OsJ_20234 AB hydrolase-1 domain-containing protein, Oryza sativa

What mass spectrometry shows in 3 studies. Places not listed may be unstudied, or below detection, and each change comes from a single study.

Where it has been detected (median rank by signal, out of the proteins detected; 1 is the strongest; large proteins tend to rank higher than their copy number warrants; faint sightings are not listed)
leaf — no. 1700 of 7800 (3 studies, 1500 to 2700)
seed — no. 2100 of 6000 (1 study)

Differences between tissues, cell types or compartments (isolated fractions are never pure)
Oryza sativa; seed vs leaf: 1.6-fold lower (n=3)